**Erich1 Glutamate-rich 1, Rattus norvegicus**

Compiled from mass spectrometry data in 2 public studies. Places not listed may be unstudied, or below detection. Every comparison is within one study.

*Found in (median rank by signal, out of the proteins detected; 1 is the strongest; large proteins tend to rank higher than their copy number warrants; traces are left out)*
INS-1E cells [no. 6300 of 10000 (1 study)]

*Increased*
iE-DAP with CDX vs iE-DAP alone, in rat alveolar macrophage NR8383 cells: 1.5x (n=4)

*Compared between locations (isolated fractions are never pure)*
nucleus vs total lysate, in Rattus norvegicus INS-1E cells: 2.8x higher (n=3)